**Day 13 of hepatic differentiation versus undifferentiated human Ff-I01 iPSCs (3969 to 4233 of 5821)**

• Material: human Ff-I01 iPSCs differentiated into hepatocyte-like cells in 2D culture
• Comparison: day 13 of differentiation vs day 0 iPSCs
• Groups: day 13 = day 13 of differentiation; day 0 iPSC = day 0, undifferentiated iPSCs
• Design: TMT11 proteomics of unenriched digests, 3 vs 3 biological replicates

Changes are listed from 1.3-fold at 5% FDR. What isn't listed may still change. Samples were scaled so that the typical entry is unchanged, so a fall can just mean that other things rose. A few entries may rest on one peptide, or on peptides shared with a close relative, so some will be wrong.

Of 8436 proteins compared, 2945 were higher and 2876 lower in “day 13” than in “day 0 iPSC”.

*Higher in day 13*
• PLA2G15; 2.1-fold
• MBD1; 2.1-fold
• CYTH1; 2.1-fold
• MT-CO2; 2.1-fold
• TTC17; 2.1-fold
• KDF1; 2.1-fold
• RANBP6; 2.1-fold
• ELF1; 2.1-fold
• PHETA1; 2.1-fold
• GCH1; 2.1-fold
• UQCRB; 2.1-fold
• PXYLP1; 2.1-fold
• COMMD2; 2.1-fold
• SLC25A40; 2.1-fold
• CRYL1; 2.1-fold
• TUFT1; 2.1-fold
• MXRA8; 2.1-fold
• OSBPL6; 2.1-fold
• PLXNB2; 2.1-fold
• LRCH1; 2.1-fold
• MICAL2; 2.1-fold
• BTD; 2.1-fold
• ACTN4; 2.1-fold
• PAOX; 2.1-fold
• RCN1; 2.1-fold
• SLC4A2; 2.1-fold
• MRPS12; 2.1-fold
• ADD1; 2.1-fold
• RRAGC; 2.1-fold
• HS6ST1; 2.1-fold
• FOXP1; 2.1-fold
• GAPDHS; 2.1-fold
• RNASEL; 2.1-fold
• DIABLO; 2.1-fold
• A1BG; 2.1-fold
• LDAH; 2.1-fold
• DIP2C; 2.1-fold
• PTGR3; 2.1-fold
• FAM20B; 2.1-fold
• RNF13; 2.1-fold
• NCOA6; 2.1-fold
• ALAD; 2.1-fold
• NDUFB4; 2.1-fold
• CHIC2; 2.1-fold
• LGMN; 2.1-fold
• ACTG1; 2.1-fold
• NHS; 2.1-fold
• SDC1; 2-fold
• TMEM161A; 2-fold
• SARDH; 2-fold
• MRPL55; 2-fold
• GCSH; 2-fold
• PEG10; 2-fold
• FLOT1; 2-fold
• PRKCD; 2-fold
• C14orf2; 2-fold
• SDHB; 2-fold
• RAB4A; 2-fold
• HMGN3; 2-fold
• GNPTAB; 2-fold
• WWC3; 2-fold
• PLEKHG3; 2-fold
• FKRP; 2-fold
• TMEM201; 2-fold
• KRIT1; 2-fold
• PRKAB2; 2-fold
• CUL7; 2-fold
• CD276; 2-fold
• CNNM2; 2-fold
• GOLGA1; 2-fold
• PEX3; 2-fold
• HINT2; 2-fold
• SRGAP1; 2-fold
• AFG3L2; 2-fold
• ZBTB10; 2-fold
• ITGB1BP1; 2-fold
• ARHGAP18; 2-fold
• ATP6V1G1; 2-fold
• NRIP1; 2-fold
• ATL2; 2-fold
• LYRM2; 2-fold
• NDUFS6; 2-fold
• PARS2; 2-fold
• MYO18A; 2-fold
• PLEKHB2; 2-fold
• RAB11FIP1; 2-fold
• DPY19L3; 2-fold
• VAMP7; 2-fold
• NDUFB5; 2-fold
• SPG7; 2-fold
• TESK2; 2-fold
• NOL4L; 2-fold
• ATP5L; 2-fold
• IGFBP5; 2-fold
• AFG1L; 2-fold
• FOXP4; 2-fold
• POLD4; 2-fold
• CLGN; 2-fold
• NDUFC2; 2-fold
• COL26A1; 2-fold
• PARD6B; 2-fold
• POMGNT2; 2-fold
• NDUFS5; 2-fold
• STX16; 2-fold
• HSP90B1; 2-fold
• TTN; 2-fold
• PDP1; 2-fold
• TPM3; 2-fold
• KDELR1; 2-fold
• PGPEP1; 2-fold
• SNX7; 2-fold
• NDUFB10; 2-fold
• ETHE1; 2-fold
• ACTN4; 2-fold
• AMOTL2; 2-fold
• B3GNT2; 2-fold
• MRPS18C; 2-fold
• HCCS; 2-fold
• MGRN1; 2-fold
• COX5A; 2-fold
• CIDEB; 2-fold
• CAMSAP3; 2-fold
• PARL; 2-fold
• CYC1; 2-fold
• DNAJC10; 2-fold
• IGSF8; 2-fold
• ZNF512; 2-fold
• XYLB; 2-fold
• PANX1; 2-fold
• NDUFS4; 2-fold
• ERCC6; 2-fold
• TRAF4; 2-fold
• DOCK6; 2-fold

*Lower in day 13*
• RPP30; 1.8-fold
• BARGIN; 1.8-fold
• POT1; 1.8-fold
• IFT81; 1.8-fold
• CHMP7; 1.8-fold
• GFUS; 1.8-fold
• MTMR9; 1.8-fold
• CYRIB; 1.8-fold
• PNKP; 1.8-fold
• KAT7; 1.8-fold
• DDX55; 1.8-fold
• UTP25; 1.8-fold
• CRKL; 1.8-fold
• PSMC5; 1.8-fold
• FNBP1L; 1.8-fold
• SMG5; 1.8-fold
• TAF6; 1.8-fold
• CYFIP2; 1.8-fold
• BANF1; 1.8-fold
• EIF1AX; 1.8-fold
• KIF2A; 1.8-fold
• PSMA3; 1.8-fold
• WWP1; 1.8-fold
• GEMIN8; 1.8-fold
• METTL8; 1.8-fold
• L3MBTL2; 1.8-fold
• ZNF462; 1.8-fold
• PANK2; 1.8-fold
• KIAA0930; 1.8-fold
• YTHDF3; 1.8-fold
• PUF60; 1.8-fold
• NEIL2; 1.8-fold
• DHX15; 1.8-fold
• ANKRD17; 1.8-fold
• USP3; 1.8-fold
• RSF1; 1.8-fold
• EIF2S3; 1.8-fold
• FAM83G; 1.8-fold
• MAP3K7; 1.8-fold
• PARP2; 1.8-fold
• PLCG1; 1.8-fold
• NCBP1; 1.8-fold
• DHRS11; 1.8-fold
• MADD; 1.8-fold
• SMARCC1; 1.7-fold
• EIF3A; 1.7-fold
• DNPH1; 1.7-fold
• API5; 1.7-fold
• CSK; 1.7-fold
• RNF123; 1.7-fold
• TBRG4; 1.7-fold
• GRB7; 1.7-fold
• GMEB1; 1.7-fold
• PANK3; 1.7-fold
• KLHL12; 1.7-fold
• PAN3; 1.7-fold
• UTP14A; 1.7-fold
• RPL36; 1.7-fold
• CDC37; 1.7-fold
• PPP2R2D; 1.7-fold
• GTF3C3; 1.7-fold
• YWHAZ; 1.7-fold
• RNF41; 1.7-fold
• GTF2E2; 1.7-fold
• LRRC14; 1.7-fold
• NOS1AP; 1.7-fold
• SMARCA5; 1.7-fold
• ANGEL2; 1.7-fold
• RHEB; 1.7-fold
• PTS; 1.7-fold
• RABGGTB; 1.7-fold
• GPC4; 1.7-fold
• HEBP1; 1.7-fold
• PSMB1; 1.7-fold
• RYBP; 1.7-fold
• PSMB4; 1.7-fold
• GTF3C5; 1.7-fold
• RAB34; 1.7-fold
• BLVRB; 1.7-fold
• EXOSC2; 1.7-fold
• TRAPPC12; 1.7-fold
• EHMT2; 1.7-fold
• DCAF13; 1.7-fold
• CHMP1B; 1.7-fold
• EXOSC8; 1.7-fold
• TARBP2; 1.7-fold
• SHROOM3; 1.7-fold
• EDC3; 1.7-fold
• RPL4; 1.7-fold
• RPS24; 1.7-fold
• RPS11; 1.7-fold
• NPRL3; 1.7-fold
• MRTO4; 1.7-fold
• RPS3A; 1.7-fold
• PMF1; 1.7-fold
• NMT1; 1.7-fold
• NUB1; 1.7-fold
• SHPRH; 1.7-fold
• RABGAP1; 1.7-fold
• CAMSAP1; 1.7-fold
• MKLN1; 1.7-fold
• DIS3; 1.7-fold
• VPS8; 1.7-fold
• LRRC47; 1.7-fold
• ROBO1; 1.7-fold
• NSMCE2; 1.7-fold
• E2F4; 1.7-fold
• CGGBP1; 1.7-fold
• SUZ12; 1.7-fold
• SENP6; 1.7-fold
• TRIM71; 1.7-fold
• ZC3H15; 1.7-fold
• LIMK2; 1.7-fold
• TUBG1; 1.7-fold
• OPLAH; 1.7-fold
• PANK1; 1.7-fold
• DDX42; 1.7-fold
• PYGO2; 1.7-fold
• VPS4B; 1.7-fold
• CPSF6; 1.7-fold
• OTUB2; 1.7-fold
• LDB1; 1.7-fold
• CREBBP; 1.7-fold
• INO80E; 1.7-fold
• SOX13; 1.7-fold
• EEF1D; 1.7-fold
• CCDC50; 1.7-fold
• KIF5B; 1.7-fold
• RNF40; 1.7-fold
• TSTD1; 1.7-fold
• COMMD4; 1.7-fold
• PSMD3; 1.7-fold